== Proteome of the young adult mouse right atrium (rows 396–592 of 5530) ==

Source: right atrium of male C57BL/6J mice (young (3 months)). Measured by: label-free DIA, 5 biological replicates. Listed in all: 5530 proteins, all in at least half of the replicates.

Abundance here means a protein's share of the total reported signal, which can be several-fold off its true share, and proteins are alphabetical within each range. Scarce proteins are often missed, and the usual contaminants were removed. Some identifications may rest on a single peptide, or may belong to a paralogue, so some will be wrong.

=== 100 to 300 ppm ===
- sn-1-specific diacylglycerol lipase ABHD11 (Abhd11)
- Actin-binding LIM protein 1 (Ablim1)
- Isobutyryl-CoA dehydrogenase, mitochondrial (Acad8)
- Complex I assembly factor ACAD9, mitochondrial (Acad9)
- Cytosolic acyl coenzyme A thioester hydrolase (Acot7)
- Long-chain-fatty-acid--CoA ligase 6 (Acsl6)
- Alpha-actinin-1 (Actn1)
- Actin-related protein 2 (Actr2)
- Actin-related protein 3 (Actr3)
- Acylphosphatase-2 (Acyp2)
- Alcohol dehydrogenase class-3 (Adh5)
- Inactive ADP-ribosyltransferase ARH2 (Adprhl1)
- Mitochondrial inner membrane m-AAA protease component AFG3L2 (Afg3l2)
- Adenylate kinase 2, mitochondrial (Ak2)
- Adenylate kinase 4, mitochondrial (Ak4)
- Delta-1-pyrroline-5-carboxylate dehydrogenase, mitochondrial (Aldh4a1)
- Succinate-semialdehyde dehydrogenase, mitochondrial (Aldh5a1)
- Ankyrin-1 (Ank1)
- Acidic leucine-rich nuclear phosphoprotein 32 family member A (Anp32a)
- Annexin A1 (Anxa1)
- Annexin A11 (Anxa11)
- Methylthioribulose-1-phosphate dehydratase (Apip)
- PRA1 family protein 3 (Arl6ip5)
- ADP-ribosylation factor-like protein 8B (Arl8b)
- Actin-related protein 2/3 complex subunit 3 (Arpc3)
- Bifunctional purine biosynthesis protein ATIC (Atic)
- Sodium/potassium-transporting ATPase subunit alpha-2 (Atp1a2)
- ATP synthase F(1) complex subunit delta, mitochondrial (Atp5f1d)
- Basal cell adhesion molecule (Bcam)
- 2-oxoisovalerate dehydrogenase subunit beta, mitochondrial (Bckdhb)
- Calcium/calmodulin-dependent protein kinase type II subunit delta (Camk2d)
- Adenylyl cyclase-associated protein 1 (Cap1)
- Carbonyl reductase [NADPH] 1 (Cbr1)
- Carbonyl reductase [NADPH] 2 (Cbr2)
- T-complex protein 1 subunit beta (Cct2)
- T-complex protein 1 subunit gamma (Cct3)
- T-complex protein 1 subunit zeta (Cct6a)
- T-complex protein 1 subunit eta (Cct7)
- T-complex protein 1 subunit theta (Cct8)
- Cell division control protein 42 homolog (Cdc42)
- Carboxylesterase 1C (Ces1c)
- Collagen alpha-1(XV) chain (Col15a1)
- Collagen alpha-6(VI) chain (Col6a6)
- Cytochrome c oxidase subunit 5B, mitochondrial (Cox5b)
- Cysteine and glycine-rich protein 1 (Csrp1)
- Cysteine and glycine-rich protein 2 (Csrp2)
- Catenin alpha-1 (Ctnna1)
- Cathepsin D (Ctsd)
- NADH-cytochrome b5 reductase 3 (Cyb5r3)
- Spliceosome RNA helicase Ddx39b (Ddx39b)
- ATP-dependent RNA helicase DDX3X (Ddx3x)
- Probable ATP-dependent RNA helicase DDX5 (Ddx5)
- Dystrophin (Dmd)
- DnaJ homolog subfamily A member 3, mitochondrial (Dnaja3)
- Aspartyl aminopeptidase (Dnpep)
- EH domain-containing protein 1 (Ehd1)
- Eukaryotic translation initiation factor 5A-1 (Eif5a)
- Endonuclease G, mitochondrial (Endog)
- Epoxide hydrolase 1 (Ephx1)
- Fatty acid-binding protein 5 (Fabp5)
- Protein FAM210A (Fam210a)
- Fibulin-5 (Fbln5)
- Four and a half LIM domains protein 1 (Fhl1)
- Fibronectin (Fn1)
- Glutaryl-CoA dehydrogenase, mitochondrial (Gcdh)
- Glyoxalase domain-containing protein 4 (Glod4)
- Guanine nucleotide-binding protein G(o) subunit alpha (Gnao1)
- Guanine nucleotide-binding protein G(I)/G(S)/G(T) subunit beta-1 (Gnb1)
- Glycerol-3-phosphate dehydrogenase [NAD(+)], cytoplasmic (Gpd1)
- Glutathione peroxidase 1 (Gpx1)
- Glycogen [starch] synthase, muscle (Gys1)
- Histone H1.5 (H1-5)
- Haloacid dehalogenase-like hydrolase domain-containing protein 2 (Hdhd2)
- Protein-cysteine N-palmitoyltransferase HHAT-like protein (Hhatl)
- Hexokinase-2 (Hk2)
- Heterogeneous nuclear ribonucleoprotein A/B (Hnrnpab)
- Heterogeneous nuclear ribonucleoprotein D0 (Hnrnpd)
- Heterogeneous nuclear ribonucleoprotein U (Hnrnpu)
- Heterochromatin protein 1-binding protein 3 (Hp1bp3)
- Heat shock protein beta-7 (Hspb7)
- Isocitrate dehydrogenase [NADP] cytoplasmic (Idh1)
- Ig gamma-1 chain C region secreted form (Ighg1)
- Scaffold protein ILK (Ilk)
- Lysine--tRNA ligase (Kars1)
- Alpha-ketoglutarate dehydrogenase component 4 (Kgd4)
- Kininogen-1 (Kng1)
- LIM and senescent cell antigen-like-containing domain protein 1 (Lims1)
- Vesicular integral-membrane protein VIP36 (Lman2)
- Lipoprotein lipase (Lpl)
- Leucine-rich PPR motif-containing protein, mitochondrial (Lrpprc)
- NADP-dependent malic enzyme, mitochondrial (Me3)
- Microfibril-associated glycoprotein 4 (Mfap4)
- Malonyl-CoA decarboxylase, mitochondrial (Mlycd)
- Methylmalonyl-CoA mutase, mitochondrial (Mmut)
- Mitochondrial carrier homolog 1 (Mtch1)
- Myosin-9 (Myh9)
- Myosin regulatory light chain 12B (Myl12b)
- Unconventional myosin-Ic (Myo1c)
- Nicotinamide phosphoribosyltransferase (Nampt)
- Neutral cholesterol ester hydrolase 1 (Nceh1)
- Protein NDRG2 (Ndrg2)
- NADH dehydrogenase [ubiquinone] 1 alpha subcomplex subunit 2 (Ndufa2)
- NADH dehydrogenase [ubiquinone] 1 beta subcomplex subunit 10 (Ndufb10)
- NADH dehydrogenase [ubiquinone] 1 subunit C2 (Ndufc2)
- NADH dehydrogenase [ubiquinone] iron-sulfur protein 8, mitochondrial (Ndufs8)
- Nexilin (Nexn)
- Nidogen-1 (Nid1)
- Puromycin-sensitive aminopeptidase (Npepps)
- Obscurin (Obscn)
- OCIA domain-containing protein 1 (Ociad1)
- Dynamin-like GTPase OPA1, mitochondrial (Opa1)
- Optic atrophy 3 protein homolog (Opa3)
- Proliferation-associated protein 2G4 (Pa2g4)
- Protein kinase C and casein kinase substrate in neurons protein 2 (Pacsin2)
- Bifunctional phosphoribosylaminoimidazole carboxylase/phosphoribosylaminoimidazole succinocarboxamide synthetase (Paics)
- Parkinson disease protein 7 homolog (Park7)
- Poly(rC)-binding protein 2 (Pcbp2)
- Pyruvate dehydrogenase protein X component, mitochondrial (Pdhx)
- [Pyruvate dehydrogenase (acetyl-transferring)] kinase isozyme 2, mitochondrial (Pdk2)
- PDZ and LIM domain protein 7 (Pdlim7)
- Pyruvate dehydrogenase phosphatase regulatory subunit, mitochondrial (Pdpr)
- Glycerol-3-phosphate phosphatase (Pgp)
- Plakophilin-2 (Pkp2)
- Plectin (Plec)
- Periostin (Postn)
- Serine/threonine-protein phosphatase 2A catalytic subunit beta isoform (Ppp2cb)
- Peroxiredoxin-2 (Prdx2)
- Thioredoxin-dependent peroxide reductase, mitochondrial (Prdx3)
- Peroxiredoxin-4 (Prdx4)
- Prostamide/prostaglandin F synthase (Prxl2b)
- Proteasome subunit alpha type-1 (Psma1)
- Proteasome subunit alpha type-4 (Psma4)
- Proteasome subunit alpha type-6 (Psma6)
- 26S proteasome regulatory subunit 4 (Psmc1)
- Prostaglandin E synthase 3 (Ptges3)
- Prostaglandin reductase 2 (Ptgr2)
- Transcriptional activator protein Pur-alpha (Pura)
- Ras-related protein Rab-14 (Rab14)
- Ras-related protein Rab-18 (Rab18)
- Ras-related protein Rab-1A (Rab1a)
- Ras-related protein Rab-2A (Rab2a)
- Ras-related protein Rab-7a (Rab7a)
- Transforming protein RhoA (Rhoa)
- Large ribosomal subunit protein uL1 (Rpl10a)
- Large ribosomal subunit protein uL13 (Rpl13a)
- Large ribosomal subunit protein eL15 (Rpl15)
- Large ribosomal subunit protein uL22 (Rpl17)
- Large ribosomal subunit protein eL21 (Rpl21)
- Large ribosomal subunit protein uL18 (Rpl5)
- Large ribosomal subunit protein eL8 (Rpl7a)
- Large ribosomal subunit protein uL6 (Rpl9)
- Small ribosomal subunit protein eS10 (Rps10)
- Small ribosomal subunit protein uS15 (Rps13)
- Small ribosomal subunit protein uS8 (Rps15a)
- Small ribosomal subunit protein uS5 (Rps2)
- Small ribosomal subunit protein eS25 (Rps25)
- Small ribosomal subunit protein eS27 (Rps27)
- Small ribosomal subunit protein eS8 (Rps8)
- Ras-related protein R-Ras (Rras)
- RNA-splicing ligase RtcB homolog (Rtcb)
- Small COPII coat GTPase SAR1B (Sar1b)
- Serine protease inhibitor A3K (Serpina3k)
- Serpin B6 (Serpinb6)
- Serpin H1 (Serpinh1)
- Beta-sarcoglycan (Sgcb)
- Delta-sarcoglycan (Sgcd)
- Gamma-sarcoglycan (Sgcg)
- Sodium/calcium exchanger 1 (Slc8a1)
- Small nuclear ribonucleoprotein E (Snrpe)
- Alpha-1-syntrophin (Snta1)
- Sorbin and SH3 domain-containing protein 1 (Sorbs1)
- Sulfide:quinone oxidoreductase, mitochondrial (Sqor)
- Serine/arginine-rich splicing factor 1 (Srsf1)
- Serine/arginine-rich splicing factor 7 (Srsf7)
- Sarcospan (Sspn)
- Hsc70-interacting protein (St13)
- Stress-induced-phosphoprotein 1 (Stip1)
- Surfeit locus protein 4 (Surf4)
- Heterogeneous nuclear ribonucleoprotein Q (Syncrip)
- Transaldolase (Taldo1)
- T-complex protein 1 subunit alpha (Tcp1)
- Transmembrane emp24 domain-containing protein 10 (Tmed10)
- Transmembrane protein 65 (Tmem65)
- Lamina-associated polypeptide 2, isoforms beta/delta/epsilon/gamma (Tmpo)
- Troponin C, slow skeletal and cardiac muscles (Tnnc1)
- Tensin-1 (Tns1)
- Mitochondrial import receptor subunit TOM40 homolog (Tomm40)
- Heat shock protein 75 kDa, mitochondrial (Trap1)
- Tubulin beta-5 chain (Tubb5)
- Beta-taxilin (Txlnb)
- Ubiquitin-like modifier-activating enzyme 1 (Uba1)
- NEDD8-conjugating enzyme Ubc12 (Ube2m)
- Ubiquitin-conjugating enzyme E2 variant 1 (Ube2v1)
- Vacuolar protein sorting-associated protein 35 (Vps35)
- von Willebrand factor A domain-containing protein 8 (Vwa8)
- 14-3-3 protein beta/alpha (Ywhab)
- 14-3-3 protein epsilon (Ywhae)